Protein abundance in untreated wild-type Saccharomyces cerevisiae cells grown in SILAC medium (1 to 361 of 1447)

Wild-type baker's yeast was grown to mid-log phase in synthetic medium containing normal (light) lysine, then lysed whole under denaturing conditions. These unstressed cells served as the reference in a study of the ubiquitin-conjugating enzyme Rad6. During oxidative stress, Rad6 helps build K63-linked ubiquitin chains on ribosomes and so regulates translation.

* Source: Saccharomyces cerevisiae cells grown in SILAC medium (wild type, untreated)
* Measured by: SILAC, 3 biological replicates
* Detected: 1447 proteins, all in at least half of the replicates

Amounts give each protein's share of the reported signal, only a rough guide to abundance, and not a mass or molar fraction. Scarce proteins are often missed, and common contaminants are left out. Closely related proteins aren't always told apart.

TDH3: 39000 ppm; PDC1: 29000 ppm; PGK1: 27000 ppm; ENO2: 22000 ppm; TEF1: 19000 ppm; ADH1: 18000 ppm; CDC19: 18000 ppm; FBA1: 16000 ppm; SSB2: 14000 ppm; LYS2: 14000 ppm; SSA1: 14000 ppm; LYS20: 13000 ppm; RPL8B: 12000 ppm; CPR1: 12000 ppm.
GPM1: 10000 ppm; HSC82: 9700 ppm; EFT1: 9200 ppm; LYS1: 8400 ppm; RPL17A: 8100 ppm; RPS20: 7700 ppm; YEF3: 7600 ppm; RPL4A: 7500 ppm; PGI1: 7200 ppm; RPS2: 7000 ppm; CPA2: 6900 ppm; RPS21B: 6500 ppm; RPS7A: 6500 ppm; RPL11A: 6100 ppm.
RPS6B/RPS6A: 5900 ppm; RPL2B/RPL2A: 5800 ppm; RPL26B: 5800 ppm; RPS17B/RPS17A: 5700 ppm; RPL20B/RPL20A: 5700 ppm; HSP60: 5500 ppm; RPS11B/RPS11A: 5400 ppm; RPS15: 5400 ppm; RPL19B/RPL19A: 5300 ppm; RPL30: 5300 ppm; RPL35B/RPL35A: 5200 ppm; RPS14B: 5200 ppm; RPL33A: 5000 ppm; MET6: 4900 ppm.
RPL7A: 4800 ppm; RPS8B/RPS8A: 4700 ppm; AHP1: 4600 ppm; RPL3: 4600 ppm; TMA19: 4600 ppm; RPL21B: 4600 ppm; TKL1: 4600 ppm; SSA2: 4500 ppm; FAS2: 4500 ppm; RPL32: 4400 ppm; ASC1: 4400 ppm; RPS19A: 4300 ppm; TIF1: 4200 ppm; RPL9A: 4100 ppm.
HIS4: 4100 ppm; RPS16B/RPS16A: 4100 ppm; PMA1: 3900 ppm; RPL36B: 3800 ppm; ACO2: 3800 ppm; POR1: 3700 ppm; RPL27A/RPL27B: 3700 ppm; SAH1: 3700 ppm; VMA1: 3600 ppm; GPP1: 3600 ppm; FAS1: 3600 ppm; LYS12: 3600 ppm; SSC1: 3600 ppm; RPL28: 3500 ppm.
HTB2: 3500 ppm; IPP1: 3500 ppm; RPS9B: 3500 ppm; BMH1: 3400 ppm; RPS3: 3300 ppm; RPL6B: 3300 ppm; SHM2: 3300 ppm; ARO8: 3300 ppm; RPL10: 3200 ppm; SSE1: 3200 ppm; RPS12: 3200 ppm; ACC1: 3100 ppm; PAB1: 3000 ppm; RPL24B: 3000 ppm.
ACT1: 3000 ppm; RPS1B: 2900 ppm; RPL14A: 2700 ppm; ENO1: 2700 ppm; AAT2: 2700 ppm; ARG1: 2700 ppm; RPS4B/RPS4A: 2700 ppm; RPS0A: 2700 ppm; RPL1B/RPL1A: 2700 ppm; STM1: 2600 ppm; URA2: 2600 ppm; RPS24B/RPS24A: 2500 ppm; RPS28A: 2500 ppm; ASN1: 2500 ppm.
EGD2: 2500 ppm; CYS4: 2400 ppm; RPL6A: 2400 ppm; RPS7B: 2400 ppm; RTN1: 2400 ppm; HYP2: 2400 ppm; STI1: 2400 ppm; MBF1: 2400 ppm; RPL25: 2300 ppm; RPS31/UBI4: 2300 ppm; RPS13: 2300 ppm; RPL15A/RPL15B: 2300 ppm; RPS22B/RPS22A: 2300 ppm; RPS28B: 2200 ppm.
ILV5: 2200 ppm; RPL16B: 2100 ppm; KAR2: 2100 ppm; RPL12B/RPL12A: 2100 ppm; TRX2: 2100 ppm; GSP1: 2100 ppm; PFK1: 2100 ppm; RPL31A: 2000 ppm; HSP104: 2000 ppm; GRS1: 2000 ppm; RPL5: 2000 ppm; HXK2: 2000 ppm; CDC48: 2000 ppm; RPL13A: 1900 ppm.
YHR020W: 1900 ppm; ZEO1: 1900 ppm; TAL1: 1900 ppm; ATP1: 1900 ppm; RPL23B/RPL23A: 1800 ppm; RNR4: 1800 ppm; TPI1: 1800 ppm; TRP5: 1800 ppm; ALD6: 1800 ppm; RPP0: 1800 ppm; SAM1: 1700 ppm; OLA1: 1700 ppm; GUS1: 1700 ppm; DPS1: 1700 ppm.
LYS21: 1700 ppm; LYS4: 1700 ppm; SGT2: 1700 ppm; SCP160: 1700 ppm; HOM6: 1700 ppm; ABP1: 1600 ppm; RPS23B/RPS23A: 1600 ppm; RPS1A: 1600 ppm; PFK2: 1600 ppm; RPS27B/RPS27A: 1600 ppm; ADK1: 1500 ppm; HSP12: 1500 ppm; UBA1: 1500 ppm; COF1: 1500 ppm.
MET7: 1500 ppm; CDC60: 1500 ppm; GND1: 1500 ppm; LEU4: 1500 ppm; KRS1: 1400 ppm; BFR1: 1400 ppm; DUG1: 1400 ppm; LAT1: 1400 ppm; IMD3: 1400 ppm; ATP2: 1400 ppm; TEF4: 1300 ppm; HOM2: 1300 ppm; VMA2: 1300 ppm; FPR1: 1300 ppm.
PIL1: 1300 ppm; GVP36: 1300 ppm; EFB1: 1300 ppm; RPS5: 1300 ppm; SSZ1: 1300 ppm; GUK1: 1300 ppm; PSA1: 1300 ppm; ADE3: 1200 ppm; RPL8A: 1200 ppm; VAS1: 1200 ppm; MMF1: 1200 ppm; RPL16A: 1200 ppm; ZUO1: 1200 ppm; YNL134C: 1200 ppm.
RPS10B: 1200 ppm; RPS26A: 1100 ppm; ADO1: 1100 ppm; GPD1: 1100 ppm; YDR341C: 1100 ppm; ERG13: 1100 ppm; ARG7: 1100 ppm; SRO9: 1000 ppm; HSP10: 1000 ppm; ARB1: 1000 ppm; ACO1: 1000 ppm; RPL42B/RPL42A: 1000 ppm; THS1: 1000 ppm; EGD1: 1000 ppm.
ARG4: 980 ppm; ADH3: 980 ppm; CYS3: 970 ppm; RPL34A: 970 ppm; THR4: 960 ppm; ARO1: 950 ppm; NOG1: 950 ppm; RPL39: 930 ppm; RPL38: 930 ppm; TYS1: 930 ppm; SIS1: 930 ppm; RPS18B/RPS18A: 920 ppm; ADE57: 910 ppm; SBA1: 910 ppm.
RPL22A: 910 ppm; HNT1: 910 ppm; PET9: 900 ppm; YDJ1: 890 ppm; ERG20: 890 ppm; VMA4: 890 ppm; QCR2: 890 ppm; MET17: 860 ppm; ASN2: 860 ppm; LEU1: 850 ppm; RPL33B: 850 ppm; WTM1: 830 ppm; YRB1: 820 ppm; SUI1: 810 ppm.
SES1: 810 ppm; GRX2: 810 ppm; HOM3: 800 ppm; HCR1: 790 ppm; HIS1: 790 ppm; NOP56: 790 ppm; TSA1: 790 ppm; FUN12: 790 ppm; SER1: 780 ppm; OYE2: 770 ppm; BMH2: 760 ppm; DED81: 760 ppm; PFY1: 760 ppm; SAC6: 760 ppm.
ARO3: 760 ppm; COR1: 750 ppm; PYC2: 750 ppm; ILV3: 740 ppm; ERG6: 720 ppm; RPS29A: 710 ppm; RPS25A: 700 ppm; ACS2: 700 ppm; DED1: 700 ppm; LSP1: 700 ppm; IDP1: 700 ppm; GCV1: 690 ppm; ERG10: 690 ppm; ARO4: 680 ppm.
SOD1: 670 ppm; NPL3: 660 ppm; ALD4: 660 ppm; PDI1: 650 ppm; GLY1: 650 ppm; RPP2B: 640 ppm; ARC1: 630 ppm; RPL7B: 630 ppm; ATP4: 630 ppm; TY1B-PL/TY1B-LR2/TY1B-ER1/…: 620 ppm; DDR48: 620 ppm; SEC31: 620 ppm; TRX1: 610 ppm; PDB1: 610 ppm.
PRO2: 610 ppm; ADE6: 600 ppm; HSP82: 600 ppm; RRP5: 600 ppm; RPG1: 600 ppm; FPR3: 600 ppm; RPP2A: 590 ppm; ILV2: 590 ppm; CCT8: 590 ppm; OSH2: 580 ppm; YMR226C: 580 ppm; MDH1: 580 ppm; YRA1: 570 ppm; SUP35: 570 ppm.
CDC33: 570 ppm; ARG5,6: 560 ppm; GLN1: 560 ppm; ALA1: 550 ppm; TIF5: 550 ppm; YHB1: 550 ppm; SUP45: 540 ppm; BAT1: 530 ppm; LSC1: 530 ppm; FRS1: 530 ppm; GLK1: 520 ppm; SUB2: 520 ppm; ZWF1: 520 ppm; RPS30B/RPS30A: 510 ppm.
GDH1: 500 ppm; ILS1: 500 ppm; RVB1: 500 ppm; RPL37A: 500 ppm; CPR6: 500 ppm; URA3: 490 ppm; GLN4: 490 ppm; YDL124W: 490 ppm; SHM1: 490 ppm; HHF1: 490 ppm; NOP1: 490 ppm; TOM70: 490 ppm; RPL18B/RPL18A: 480 ppm; PRT1: 480 ppm.
UBR1: 470 ppm; HSP31: 470 ppm; ARP2: 470 ppm; DAK1: 460 ppm; ARO2: 460 ppm; CBF5: 450 ppm; ARP3: 450 ppm; LAP3: 450 ppm; NOP58: 440 ppm; ILV1: 440 ppm; RPP1B: 430 ppm; MVD1: 430 ppm; TRR1: 430 ppm; AHA1: 420 ppm.
ACB1: 420 ppm; YLR118C: 420 ppm; HOC1: 420 ppm; CCT2: 420 ppm; ATP5: 420 ppm; DLD3: 420 ppm; CIT1: 410 ppm; TRP2: 410 ppm; PDA1: 410 ppm; YPL225W: 400 ppm; TRP3: 400 ppm; ADH6: 400 ppm; AIM17: 400 ppm; TMA7: 390 ppm.
RPL11B: 390 ppm; YNK1: 390 ppm; CPR3: 380 ppm; SNZ1: 380 ppm; RPL13B: 380 ppm; APE3: 380 ppm; MGE1: 380 ppm; FUM1: 380 ppm; FRD1: 370 ppm; MIR1: 370 ppm; SPT16: 370 ppm; LSC2: 370 ppm; ADE17: 370 ppm; UGP1: 360 ppm.
CCT3: 360 ppm; PRE8: 360 ppm; NUP82: 360 ppm; SEC14: 360 ppm; RPB2: 360 ppm; RPL36A: 360 ppm; RAS2: 360 ppm; YMR099C: 360 ppm; DBP5: 360 ppm; ARI1: 360 ppm; CAR1: 350 ppm.

Glycolytic and fermentative enzymes lead the list (TDH3, PDC1, PGK1, ENO2, ADH1, CDC19, FBA1), followed by translation elongation factors, Hsp70 chaperones and many ribosomal proteins, as expected for yeast growing on glucose. The lysine biosynthesis enzymes LYS2, LYS20 and LYS1 rank unusually high. Their levels may reflect the strain background and the lysine-supplemented medium rather than ordinary growth conditions.